# Mus musculus Cep43 (Centrosomal protein 43)

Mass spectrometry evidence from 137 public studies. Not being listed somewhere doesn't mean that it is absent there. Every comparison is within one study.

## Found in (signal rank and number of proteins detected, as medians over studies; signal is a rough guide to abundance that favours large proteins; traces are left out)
spermatocytes	no. 2200 of 7000 (1 study)
spermatogonia	no. 2400 of 7300 (1 study)
immortalized macrophages	no. 2100 of 4900 (1 study)
round spermatids	no. 2300 of 6100 (2 studies, 2100 to 2500)
LM3 cells	no. 2300 of 5800 (1 study)
preCFU-E bone marrow progenitors	no. 2200 of 4400 (1 study)
bone marrow pro/pre-B cells	no. 2100 of 4200 (1 study)
E0771 cells	no. 2700 of 6000 (1 study)
B cells	no. 2900 of 6800 (2 studies, 2900 to 3000)
preMegE bone marrow progenitors	no. 2400 of 4200 (1 study)
astrocytes	no. 2900 of 6200 (1 study)
thymus	no. 3300 of 7900 (2 studies, 2800 to 3800)
blood progenitor cells	no. 3400 of 8300 (1 study)
retinal progenitor cells	no. 2600 of 4700 (1 study)
spleen B cells	no. 2900 of 5900 (2 studies, 2900 to 3000)
mast cells	no. 3100 of 6600 (1 study)
spleen T cells	no. 2200 of 3300 (1 study)
bone marrow inflammatory monocytes	no. 3200 of 6700 (1 study)
CGR8 cells	no. 3100 of 6000 (1 study)
bone marrow monocytes	no. 2600 of 4100 (1 study)
CD8+ T cells	no. 3300 of 6800 (10 studies, middle half 3200 to 3900)
fibroblasts	no. 2800 of 4800 (1 study)
pancreatic cancer cells	no. 3500 of 7100 (1 study)
natural killer cells	no. 2800 of 4600 (1 study)
ML-1 cells	no. 3500 of 7000 (1 study)
pluripotent stem cells	no. 3500 of 7000 (1 study)
BV-2 cells	no. 3300 of 6200 (3 studies, 3300 to 3700)
head	no. 3200 of 5800 (1 study)
small cell lung cancer cells	no. 3200 of 5700 (1 study)
microglia	no. 3500 of 6700 (4 studies, 1600 to 4900)
naive CD8+ T cells	no. 2800 of 4300 (1 study)
T-cell blasts	no. 2800 of 4100 (1 study)
retina	no. 3400 of 6100 (2 studies, 2900 to 4000)
glomerulus	no. 3800 of 7400 (2 studies, 2900 to 4600)
immortalized bone marrow-derived macrophages	no. 3300 of 5700 (2 studies, 3000 to 3700)
brain endothelial cells	no. 3700 of 7200 (1 study)
pancreatic cancer organoids	no. 3200 of 5100 (1 study)
bone marrow neutrophils	no. 2900 of 4200 (1 study)
colon epithelium (Mus musculus with Citrobacter rodentium)	no. 3600 of 6300 (1 study)
Hoxb8 progenitor cells	no. 3100 of 4800 (1 study)
CD4+ T cells	no. 3800 of 7100 (6 studies, 2200 to 4600)
pancreatic epithelial cells	no. 3300 of 5400 (1 study)
embryonic stem cells	no. 3200 of 5000 (15 studies, middle half 2800 to 3400)
testis	no. 3800 of 7200 (5 studies, 3000 to 4100)
posterior presomitic mesoderm	no. 3900 of 7400 (1 study)
cultured microglia	no. 3800 of 7000 (1 study)
T cells	no. 3800 of 6800 (2 studies, 2900 to 4700)
bone marrow-derived macrophages	no. 4100 of 8000 (2 studies, 2900 to 5300)
mIMCD3 cells	no. 3400 of 5400 (1 study)
embryo	no. 3500 of 5700 (1 study)
AML cells	no. 3500 of 5600 (1 study)
activated B cells	no. 4200 of 7800 (2 studies, 3300 to 5000)
anterior presomitic mesoderm	no. 4100 of 7500 (1 study)
leukemia stem cells	no. 3800 of 6100 (2 studies, 2100 to 5400)
Ba/F3 cells	no. 3400 of 4900 (1 study)
gastruloids	no. 3700 of 5500 (1 study)
embryonic fibroblasts	no. 4200 of 6700 (10 studies, middle half 3300 to 4300)
colon epithelial cells	no. 4200 of 6800 (1 study)
lymph node T cells	no. 4300 of 7000 (1 study)
glomeruli	no. 5100 of 9700 (1 study)
somites	no. 4500 of 7500 (1 study)
IMG microglial cells	no. 4800 of 8100 (1 study)
forebrain	no. 4600 of 7600 (1 study)
cardiac outflow tract	no. 4200 of 6200 (1 study)
liver	no. 5000 of 8600 (6 studies, 1700 to 6700)
hematopoietic progenitor cells	no. 4400 of 6600 (1 study)
MutuDC cells	no. 4400 of 6400 (1 study)
femur	no. 4300 of 6200 (1 study)
peritoneal macrophages	no. 4600 of 6800 (1 study)
spinal cord stem cell cultures	no. 5000 of 7700 (1 study)
ovary	no. 5100 of 7900 (1 study)
B16-F10 cells	no. 4900 of 7400 (1 study)
lung	no. 5500 of 8800 (4 studies, 5000 to 6600)
pancreas	no. 5100 of 7400 (2 studies, 4700 to 5500)
spleen	no. 5500 of 8300 (5 studies, 5200 to 6000)
kidney	no. 7400 of 11000 (1 study)

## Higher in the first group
activated vs naive, in primary B cells from mouse lymph nodes: 1.6x (n=3)
anti-IgM (40 h) vs naive, in B cells purified from lymph nodes of adult C57BL/6 mice: 2.5x (n=3)
anti-IgM + anti-CD40 (40 h) vs naive, in B cells purified from lymph nodes of adult C57BL/6 mice: 1.9x (n=3)
anti-IgM + IL-4 (40 h) vs naive, in B cells purified from lymph nodes of adult C57BL/6 mice: 1.6x (n=3)
wild-type C. rodentium-attached cells (6 dpi) vs uninfected, in EpCAM+ colonic epithelial cells sorted from distal colon of C57BL/6 mice: 1.9x (n=3)
CRM12 C. rodentium-attached cells (6 dpi) vs uninfected, in EpCAM+ colonic epithelial cells sorted from distal colon of C57BL/6 mice: 1.8x (n=3)
48 h of epiblast-like cell induction vs untreated, in mouse embryonic stem cells (E14TG2a) differentiated towards epiblast-like cells: 1.6x (n=4)
72 h of epiblast-like cell induction vs untreated, in mouse embryonic stem cells (E14TG2a) differentiated towards epiblast-like cells: 1.6x (n=4)
XO vs XX wild type, in female 1.8 XX mouse embryonic stem cells: 1.6x (n=6)
48 h vs 0 h, in mouse embryonic stem cell-derived gastruloids: 1.6x (n=3)
96 h vs 0 h, in mouse embryonic stem cell-derived gastruloids: 1.5x (n=3)
LPS (24 h) vs untreated, in wild type cells, in immortalized adult-derived mouse microglial (IMG) cells: 1.7x (n=3)
wild-type Citrobacter rodentium infection vs uninfected, in intestinal epithelial cells isolated from the colon of mice: 1.8x (n=2)
IL-4 and IL-33 vs untreated, in cultured primary mouse mast cells: 1.7x (n=4)
osmotic stress (sucrose 450 mosm/L, 24 h) vs control medium, both mock transfected, in mouse embryonic fibroblast (MEF) cells: 2x (n=5)
osmotic stress (sucrose 450 mosm/L, 24 h) vs control medium, both Bpgm knockdown, in mouse embryonic fibroblast (MEF) cells: 3x (n=5)
tirapazamine-resistant subline (kept in 5 µM tirapazamine) vs parental line, in mouse MH22a hepatoma cells: 1.3x (n=3)

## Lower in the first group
leukemia with heterozygous mutant IL7R vs control pro/pre-B cells, in sorted CD45-intermediate B220-intermediate IgM-negative pro- and pre-B cell precursors from bone marrow of mice: 1.7x (n=3)
leukemia with homozygous mutant IL7R vs control pro/pre-B cells, in sorted CD45-intermediate B220-intermediate IgM-negative pro- and pre-B cell precursors from bone marrow of mice: 1.6x (n=3)
Usp30 knockout vs wild type, IL-2 maintained, in in vitro activated cytotoxic T lymphocytes from mouse, maintained in IL-2: 1.5x (n=4)
CYLD-deficient vs wild-type, day 4 of reprogramming, in mouse embryonic fibroblasts and early iPSC colonies during reprogramming with Yamanaka factors: 1.9x (n=3)
day 3 vs day 0 of reprogramming, CYLD-deficient, in mouse embryonic fibroblasts and early iPSC colonies during reprogramming with Yamanaka factors: 2.1x (n=3)
2iL to serum/LIF for 1 day vs 2iL, in mouse E14Tg2a embryonic stem cells: 1.5x (n=3)
extracellular Kdo2-lipid A (1 ng/mL, 24 h) vs untreated, in immortalized bone-marrow-derived macrophages from mice: 3.7x (n=3)
postnatal day 5 vs day 2, in oocytes isolated from mouse ovaries: 4x (n=6)
early diplotene vs late pachytene spermatocytes, in sorted male germ cells from mouse testis: 1.5x (n=3)
Mov10l1 conditional knockout vs littermate control, in testes of adult mice: 2.2x (n=5)
NHWD870 (4 mg/kg, 3 weeks) vs untreated, in testis of six-week-old male C57 mice: 1.4x (n=3)

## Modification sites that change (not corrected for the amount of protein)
S152 phosphorylation (Q66JX5): quizartinib (24 h) vs untreated, in mouse Ba/F3 cells expressing FLT3-ITD with the insertion in the juxtamembrane domain: 1.6x higher (n=4)
S160 phosphorylation (Q66JX5): HBSS starvation (1 h) vs fed DMEM, in ULK1-re-expressing cells, in ULK1/ULK2 double knockout mouse embryonic fibroblasts: 1.7x higher (n=5)